**Homo sapiens TPX2 (Targeting protein for Xklp2) [Q9ULW0] (entries 1 to 284 of 854)**

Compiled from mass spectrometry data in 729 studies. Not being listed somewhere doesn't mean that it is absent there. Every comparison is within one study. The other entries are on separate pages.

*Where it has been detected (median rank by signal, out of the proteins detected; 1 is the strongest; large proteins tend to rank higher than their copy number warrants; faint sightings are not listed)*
• MDA-MB-231-LM2 cells: no. 130 of 5600 (1 study)
• SNU-C5 cells (Homo sapiens with Escherichia coli): no. 220 of 9100 (1 study)
• SNU-C5 cells: no. 210 of 8000 (1 study)
• RC-K8 cells: no. 250 of 7800 (1 study)
• U1 cells (Homo sapiens with Human immunodeficiency virus 1): no. 240 of 6400 (1 study)
• D283 Med cells: no. 390 of 9600 (1 study)
• JJN-3 cells: no. 410 of 8400 (1 study)
• 1321N1 cells: no. 480 of 11000 (1 study)
• OCI-Ly1 cells: no. 410 of 7900 (1 study)
• BeWo b30 cells: no. 330 of 4000 (1 study)
• LM2 cells: no. 490 of 7400 (1 study)
• SU.86.86 cells: no. 540 of 7900 (1 study)
• AC16 cells (Homo sapiens with Severe acute respiratory syndrome coronavirus 2): no. 400 of 4400 (1 study)
• NCI-H929 cells: no. 600 of 8500 (1 study)
• ovarian clear cell carcinoma cells: no. 520 of 6100 (1 study)
• Hep3B2.1-7 cells: no. 560 of 6600 (1 study)
• OCI cells: no. 370 of 2900 (1 study)
• KBM-7 cells: no. 620 of 7500 (1 study)
• KYSE-270 cells: no. 660 of 8300 (1 study)
• embryonic stem cells: no. 610 of 7100 (6 studies, 500 to 2000)
• 1BR3-hTERT cells: no. 630 of 7400 (1 study)
• NCM460 cells: no. 270 of 1300 (1 study)
• MEL202 R625G-DEG cells: no. 650 of 7900 (1 study)
• COR-L24 cells: no. 680 of 8500 (1 study)
• U937 cells: no. 550 of 5400 (6 studies, 450 to 830)
• BT-20 cells: no. 680 of 8100 (1 study)
• SW1990 cells: no. 640 of 7000 (1 study)
• Flp-In T-REx 293 cells: no. 720 of 8300 (1 study)
• KM12L4a cells: no. 620 of 5600 (1 study)
• embryoid bodies: no. 720 of 7200 (1 study)
• NALM-6 cells: no. 760 of 8100 (1 study)
• Hs 578T cells: no. 640 of 5600 (2 studies, 480 to 790)
• SNU-423 cells: no. 720 of 6600 (1 study)
• MOLT-4 cells: no. 710 of 5600 (2 studies, 450 to 970)
• HaCaT cells (Homo sapiens with Human alphaherpesvirus 1): no. 740 of 5800 (1 study)
• HUVEC-CS cells: no. 750 of 5900 (1 study)
• PEO1 cells: no. 790 of 6300 (1 study)
• KM12 cells: no. 760 of 5500 (2 studies, 430 to 1100)
• LS180 cells: no. 1100 of 11000 (1 study)
• cultured breast cell line: no. 890 of 6900 (1 study)
• HPAC cells: no. 860 of 6100 (1 study)
• RPTEC/TERT1 cells: no. 700 of 4000 (1 study)
• cultured cancer cells: no. 1000 of 8300 (1 study)
• T-ALL cells: no. 800 of 4800 (2 studies, 450 to 1200)
• MD55A3 cells: no. 1000 of 7700 (1 study)
• Huh7 cells (Homo sapiens with Severe acute respiratory syndrome coronavirus 2): no. 900 of 5900 (2 studies, 870 to 930)
• 293T cells (Homo sapiens with Severe acute respiratory syndrome coronavirus 2): no. 1000 of 7600 (1 study)
• fibroblasts (Homo sapiens with Human betaherpesvirus 5): no. 1000 of 6900 (1 study)
• HEL92.1.7 cells: no. 930 of 5800 (1 study)
• Huh7 cells (Homo sapiens with SARS coronavirus): no. 990 of 6500 (1 study)
• renal proximal tubular epithelial cells (Homo sapiens with BK polyomavirus): no. 1100 of 7500 (1 study)
• OVCAR-3 cells: no. 1100 of 7300 (3 studies, 730 to 2300)
• HaCaT cells: no. 1200 of 8400 (3 studies, 550 to 2900)
• urothelial cells (Homo sapiens with BK polyomavirus): no. 1100 of 7500 (1 study)
• SK-N-BE(2) cells (Homo sapiens with Human alphaherpesvirus 3): no. 990 of 5600 (1 study)
• OMM2.3 cells: no. 760 of 3300 (1 study)
• PEER cells: no. 770 of 3400 (1 study)
• A549 cells (Homo sapiens with Simian adenovirus Y25 with Severe acute respiratory syndrome coronavirus 2): no. 1100 of 6400 (1 study)
• MDA-MB-435 cells: no. 600 of 2000 (1 study)
• Caco-2 cells (Homo sapiens with Severe acute respiratory syndrome coronavirus 2): no. 950 of 5100 (4 studies, 610 to 2400)
• urothelial cells: no. 1200 of 7500 (1 study)
• SEM cells: no. 1200 of 8100 (1 study)
• T cells: no. 830 of 3700 (3 studies, 780 to 3000)
• Panc-1 cells: no. 1100 of 5900 (7 studies, 570 to 2000)
• 451Lu cells: no. 870 of 4000 (1 study)
• stem cell-derived cerebral organoids: no. 1000 of 5600 (1 study)
• Panc 10.05 cells: no. 1000 of 5500 (1 study)
• HK-2 cells (Homo sapiens with Severe acute respiratory syndrome coronavirus 2): no. 940 of 4300 (1 study)
• induced pluripotent stem cells: no. 1200 of 7300 (17 studies, middle half 980 to 2200)
• TIG-3 cells: no. 1200 of 6700 (1 study)
• HEK293T cells (Homo sapiens with Human immunodeficiency virus 2): no. 440 of 890 (1 study)
• HMC3 cells: no. 1300 of 8100 (2 studies, 840 to 1800)
• NCI-H1568 cells: no. 1200 of 7200 (1 study)
• HFFF2 cells (Homo sapiens with Human betaherpesvirus 5): no. 1200 of 6800 (1 study)
• bladder cancer cell lines: no. 1000 of 4900 (1 study)
• A431/CCKBR cells: no. 880 of 3500 (1 study)
• fibroblasts (Homo sapiens with Murine respirovirus): no. 1300 of 7300 (1 study)
• RKO cells: no. 1100 of 5200 (9 studies, middle half 880 to 1400)
• gastric cancer cell lines: no. 1300 of 7500 (1 study)
• KMS-34 cells: no. 1100 of 4700 (1 study)
• Huh7 cells (Homo sapiens with MERS coronavirus): no. 1300 of 6900 (1 study)
• A1847 cells: no. 1000 of 4400 (1 study)
• OECM-1 cells: no. 1300 of 6700 (1 study)
• BLM cells: no. 1400 of 7700 (1 study)
• OV231 cells: no. 1300 of 7200 (1 study)
• HLE-B3 cells: no. 1100 of 4600 (1 study)
• BT-549 cells: no. 1300 of 7000 (3 studies, 1200 to 3100)
• T2 cells: no. 1100 of 4700 (1 study)
• cancer cell lines: no. 1300 of 6900 (2 studies, 1000 to 1700)
• CCRF-CEM cells: no. 980 of 3600 (1 study)
• HPB-ALL cells: no. 930 of 3200 (1 study)
• fibroblasts: no. 1400 of 7300 (3 studies, 1300 to 1500)
• MAST109 cells: no. 1500 of 8700 (1 study)
• RH36 cells: no. 1100 of 4300 (1 study)
• luminal progenitor cells: no. 1300 of 5800 (1 study)
• osteosarcoma cells: no. 1400 of 7100 (1 study)
• CHME3 cells: no. 1000 of 3800 (1 study)
• trophectoderm-like cells: no. 1600 of 8600 (1 study)
• Mast97 cells: no. 1600 of 8700 (1 study)
• SK-BR-3 cells: no. 1300 of 5700 (2 studies, 810 to 1700)
• renal proximal tubular epithelial cells: no. 1500 of 7500 (1 study)
• IMR-32 cells: no. 960 of 3200 (1 study)
• LS1034 cells: no. 1500 of 7900 (1 study)
• KCNR cells: no. 1600 of 8700 (1 study)
• P12-ICHIKAWA cells: no. 1000 of 3300 (1 study)
• UT-7 cells: no. 1300 of 5900 (1 study)
• OVCAR-8 cells: no. 1400 of 6300 (2 studies, 440 to 2400)
• RS4;11 cells: no. 1400 of 5800 (1 study)
• HFFF-TERT fibroblasts (Homo sapiens with Vaccinia virus): no. 1500 of 6900 (2 studies, 1400 to 1600)
• U2OS cells: no. 1400 of 5900 (16 studies, middle half 920 to 1800)
• PL-21 cells: no. 1400 of 5700 (1 study)
• HAP1 cells: no. 1500 of 7000 (12 studies, middle half 750 to 2100)
• HCCLM3 cells: no. 1400 of 5800 (1 study)
• K562 cells: no. 1500 of 6100 (21 studies, middle half 870 to 1900)
• T47D cells: no. 1400 of 5600 (5 studies, 460 to 3000)
• HFFF-TERT fibroblasts (Homo sapiens with Human betaherpesvirus 5): no. 1600 of 7000 (2 studies, 1300 to 1800)
• KG-1 cells: no. 1500 of 6000 (1 study)
• EA.hy926 cells: no. 1700 of 7900 (2 studies, 1000 to 2400)
• pluripotent stem cells: no. 1400 of 5600 (1 study)
• K029A cells: no. 1600 of 6600 (1 study)
• glioma stem cells: no. 1600 of 7000 (3 studies, 1500 to 1900)
• NB4 cells: no. 1500 of 6000 (1 study)
• giant cell tumor of bone cells: no. 1600 of 7000 (1 study)
• SKM-1 cells: no. 1500 of 6000 (1 study)
• MelJuSo cells: no. 1600 of 6700 (1 study)
• MDA-MB-468 cells: no. 1600 of 6200 (4 studies, 360 to 2400)
• SF188 cells: no. 1000 of 2800 (1 study)
• Caco-2 cells: no. 1400 of 5200 (5 studies, 800 to 2900)
• KM12SM cells: no. 1600 of 6700 (1 study)
• MFM223 and MDA-MB-231 cells: no. 1700 of 6900 (1 study)
• AMO-1 cells: no. 1000 of 2600 (1 study)
• SK-MEL-28 cells: no. 2100 of 11000 (1 study)
• HSC-6 cells: no. 1100 of 3200 (1 study)
• OV81.2 cells: no. 1700 of 7200 (1 study)
• HEK293 cells: no. 1600 of 6700 (38 studies, middle half 1300 to 2600)
• MDA-MB-231 cells: no. 1400 of 4700 (33 studies, middle half 930 to 1700)
• SeAx cells: no. 1200 of 3500 (1 study)
• 293T cells: no. 1500 of 5400 (2 studies, 1000 to 1900)
• Ewing sarcoma cells: no. 1700 of 7300 (1 study)
• MRC-5 cells: no. 1200 of 3500 (1 study)
• ML-2 cells: no. 1600 of 5800 (1 study)
• pericytes (Homo sapiens with Severe acute respiratory syndrome coronavirus 2): no. 1700 of 6500 (1 study)
• SUM159PT cells: no. 1500 of 5600 (5 studies, 790 to 2000)
• RPMI-8226 cells: no. 1600 of 6200 (2 studies, 670 to 2600)
• Calu-3 cells (Homo sapiens with Severe acute respiratory syndrome coronavirus 2): no. 1800 of 7400 (4 studies, 690 to 4800)
• SD-1 cells: no. 1600 of 5700 (1 study)
• HFFF-TERT fibroblasts: no. 1700 of 6900 (2 studies, 1600 to 1900)
• SKOV3-IP1 cells: no. 1700 of 6300 (1 study)
• Burkitt lymphoma tumor: no. 1500 of 4900 (1 study)
• pericytes (Homo sapiens with Human immunodeficiency virus 1 with Severe acute respiratory syndrome coronavirus 2): no. 1700 of 6500 (1 study)
• PLB-985 cells: no. 1600 of 5900 (1 study)
• SW480 and SW620 cells: no. 1300 of 3700 (1 study)
• U-87 MG cells: no. 1900 of 7900 (2 studies, 1700 to 2000)
• SIG-M5 cells: no. 1600 of 5800 (1 study)
• MIA PaCa-2 cells: no. 1700 of 6100 (8 studies, middle half 970 to 2200)
• UM-UC-3 cells: no. 1400 of 4100 (2 studies, 1100 to 1600)
• THP-1 cells: no. 1600 of 5900 (13 studies, middle half 1400 to 2500)
• SK-N-BE(2) cells: no. 1700 of 6600 (2 studies, 890 to 2600)
• KARPAS-45 cells: no. 1300 of 3400 (1 study)
• NCI-H23 cells: no. 1700 of 6100 (2 studies, 1300 to 2100)
• iPSC-derived astrocytes (Homo sapiens with JC polyomavirus): no. 1900 of 7600 (1 study)
• SaOS-2 cells: no. 1600 of 5400 (2 studies, 1100 to 2100)
• A375 cells: no. 1700 of 6200 (7 studies, 260 to 2700)
• LP-1 cells: no. 2000 of 8100 (1 study)
• MCF-7 cells: no. 1800 of 6500 (18 studies, middle half 1500 to 2200)
• Huh7 cells: no. 1900 of 7300 (10 studies, middle half 1200 to 2100)
• SET-2 cells: no. 1700 of 5900 (1 study)
• T-REx-293 cells: no. 1900 of 7100 (2 studies, 1200 to 2600)
• HL-60 cells: no. 1700 of 5500 (4 studies, 1100 to 2500)
• SW480 cells: no. 1800 of 6700 (8 studies, middle half 1300 to 2100)
• mammary epithelial and breast cancer cell lines: no. 1500 of 4300 (1 study)
• SK-MEL-147 cells: no. 2000 of 8000 (1 study)
• SNU-387 cells: no. 1800 of 6300 (2 studies, 1100 to 2500)
• CD4+ T cells: no. 2000 of 7700 (2 studies, 1000 to 2900)
• AsPC-1 cells: no. 1700 of 5300 (2 studies, 1000 to 2300)
• tumor pericytes: no. 1700 of 5600 (1 study)
• prostate cancer cells: no. 1900 of 7100 (3 studies, 300 to 2900)
• OE33 cells: no. 1700 of 5500 (1 study)
• GAMG cells: no. 1900 of 7000 (2 studies, 1300 to 2500)
• A549-ACE2 cells: no. 1700 of 5700 (3 studies, 1200 to 2500)
• H9 embryonic stem cells: no. 1600 of 4600 (1 study)
• HT-29 cells: no. 2000 of 7500 (5 studies, 450 to 3200)
• OCI-AML3 cells: no. 1500 of 4300 (3 studies, 550 to 1700)
• Ramos cells: no. 1700 of 5500 (4 studies, 900 to 2800)
• ALL-SIL cells: no. 1300 of 3300 (1 study)
• HCT116 cells: no. 1700 of 5600 (28 studies, middle half 1200 to 2300)
• diffuse intrinsic pontine glioma cells: no. 1200 of 2600 (1 study)
• skin fibroblasts: no. 1900 of 6400 (2 studies, 1700 to 2000)
• KG-1a cells: no. 1800 of 6000 (1 study)
• MOLT-16 cells: no. 1400 of 3400 (1 study)
• HSB-2 cells: no. 1400 of 3300 (1 study)
• LNCaP AI cells: no. 1900 of 6700 (1 study)
• EGI-1 cells: no. 1800 of 5800 (1 study)
• OCI-AML5 cells: no. 1800 of 5900 (1 study)
• Ishikawa cells: no. 1700 of 5400 (2 studies, 1500 to 2000)
• HD-MB03 cells: no. 1600 of 4300 (2 studies, 1300 to 1800)
• SUP-T1 cells: no. 1300 of 3100 (1 study)
• neural progenitor cells: no. 2000 of 7300 (3 studies, 1700 to 2300)
• Jurkat cells: no. 1900 of 6200 (17 studies, middle half 900 to 2100)
• PANC-1 and stellate cell co-culture: no. 1100 of 2200 (1 study)
• H441 cells: no. 2100 of 7600 (3 studies, 1400 to 3400)
• naive pluripotent stem cells: no. 1600 of 4300 (1 study)
• 1411H cells: no. 1100 of 2100 (1 study)
• H1299 cells: no. 2100 of 7300 (3 studies, 1200 to 4800)
• HT-1080 cells: no. 1900 of 6200 (4 studies, 1300 to 2000)
• EOL-1 cells: no. 1900 of 5900 (1 study)
• NCI-H1650 cells: no. 1400 of 3300 (1 study)
• A-498 cells: no. 1800 of 5300 (2 studies, 1600 to 1900)
• SK-MEL-2 cells: no. 2000 of 6600 (1 study)
• GP2d cells: no. 1900 of 6200 (1 study)
• mesenchymal stem cells: no. 2000 of 6300 (1 study)
• ME-1 cells: no. 1900 of 5800 (1 study)
• A549 cells: no. 2100 of 6900 (19 studies, middle half 1400 to 3000)
• neuroblastoma cells: no. 1300 of 2700 (2 studies, 790 to 1800)
• CD8+ CAR-T cells: no. 2000 of 6400 (1 study)
• NB1 cells: no. 2300 of 8300 (2 studies, 1500 to 3100)
• cervical squamous cell carcinoma cells: no. 2000 of 6300 (1 study)
• A431 cells: no. 2200 of 8000 (2 studies, 2100 to 2300)
• HSMM-C3 cells: no. 1600 of 4100 (1 study)
• HFFF-TERT fibroblasts (Homo sapiens with human cytomegalovirus): no. 2200 of 7300 (1 study)
• PC-3 cells: no. 2100 of 6900 (7 studies, 1500 to 4300)
• NCI-H660 cells: no. 2500 of 9500 (1 study)
• foreskin fibroblasts: no. 2200 of 7200 (1 study)
• HEK293T cells: no. 1900 of 5700 (35 studies, middle half 1300 to 2600)
• RD cells: no. 2200 of 7700 (2 studies, 1700 to 2800)
• neural stem cells: no. 2400 of 8400 (2 studies, 2300 to 2400)
• RCC4 cells: no. 2100 of 6300 (1 study)
• 22Rv1 cells: no. 1800 of 5100 (8 studies, middle half 1400 to 2800)
• MM6 cells: no. 2000 of 5900 (1 study)
• ChiPS4 cells: no. 1600 of 3900 (1 study)
• Flp-In 293 cells: no. 2300 of 7700 (1 study)
• RD cells (Homo sapiens with Enterovirus A71): no. 1300 of 2600 (1 study)
• SU-DIPGXIII cells: no. 1300 of 2600 (1 study)
• colorectal cancer organoids: no. 2100 of 6200 (1 study)
• ERα-CALUX cells: no. 1800 of 4700 (1 study)
• brainstem organoids: no. 1400 of 3000 (1 study)
• LS174T cells: no. 2000 of 6000 (1 study)
• 786-O cells: no. 1100 of 1600 (1 study)
• fibroblasts (Homo sapiens with human cytomegalovirus): no. 2100 of 6600 (1 study)
• U251 cells: no. 2200 of 6600 (2 studies, 1800 to 2500)
• A549-ACE2 cells (Homo sapiens with Severe acute respiratory syndrome coronavirus 2): no. 2000 of 5700 (3 studies, 1500 to 2600)
• DU145 cells: no. 2100 of 6200 (2 studies, 2000 to 2200)
• PeTa cells: no. 1600 of 3700 (1 study)
• T24 cells: no. 1500 of 3000 (3 studies, 1300 to 2200)
• testis: no. 2100 of 5700 (1 study)
• OCI-AML2 cells: no. 2000 of 5200 (2 studies, 1700 to 2300)
• NCI-H2030 cells: no. 2000 of 5600 (2 studies, 1700 to 2400)
• H4 cells: no. 2000 of 5100 (1 study)
• SW620 cells: no. 2200 of 6700 (4 studies, 1700 to 3100)
• LM3 cells: no. 2000 of 5300 (1 study)
• Caki-2 cells: no. 1600 of 3300 (1 study)
• QBI-293 cells: no. 2300 of 7000 (1 study)
• HEL cells: no. 2000 of 5500 (1 study)
• NLF cells: no. 1700 of 3600 (1 study)
• Capan-2 cells: no. 1900 of 4900 (1 study)
• TT cells: no. 2500 of 8100 (1 study)
• iPSC-derived neurons: no. 2200 of 6300 (2 studies, 960 to 3500)
• BT-474 cells: no. 2200 of 6100 (3 studies, 780 to 3500)
• MM.1S cells: no. 2200 of 5900 (7 studies, 600 to 3700)
• NCI-H1975 cells: no. 2500 of 7900 (1 study)
• KM12C cells: no. 2300 of 6800 (1 study)
• pluripotent stem cell-derived neurons: no. 1800 of 4100 (1 study)
• Kasumi-1 cells: no. 1900 of 4500 (3 studies, 820 to 2000)
• glioblastoma stem cells: no. 1700 of 3400 (1 study)
• OMM2.5 cells: no. 1700 of 3400 (1 study)
• CuFi-5 cells: no. 1800 of 3700 (1 study)
• WPMY-1 cells: no. 1600 of 3100 (1 study)
• LOUCY cells: no. 1800 of 3600 (1 study)
• DAOY cells: no. 2300 of 5900 (2 studies, 1800 to 2800)
• Patu-T cells: no. 1500 of 2800 (1 study)
• Mono-Mac-6 cells: no. 2300 of 6000 (1 study)
• SH-SY5Y cells: no. 2600 of 7500 (12 studies, middle half 1500 to 3500)
• iPSC-derived cardiac cells: no. 2400 of 6800 (1 study)
• 143B cells: no. 2000 of 4500 (1 study)
• melanoma cells: no. 2600 of 7400 (1 study)
• H460 cells: no. 2400 of 6500 (1 study)
• HFF-1 cells (Homo sapiens with Human betaherpesvirus 5): no. 2100 of 5100 (1 study)
• JHOC-5 cells: no. 2500 of 6900 (2 studies, 2200 to 2800)
• OPM-2 cells: no. 2700 of 8100 (1 study)
• JeKo-1 cells: no. 2300 of 5500 (1 study)
• SK-OV-3 cells: no. 2000 of 4400 (2 studies, 750 to 3300)
• A549 cells (Homo sapiens with Influenza A virus): no. 2800 of 8600 (3 studies, 2200 to 4800)
• Caki-1 cells: no. 1800 of 3400 (1 study)
• iPS cells: no. 1900 of 3800 (4 studies, 920 to 2100)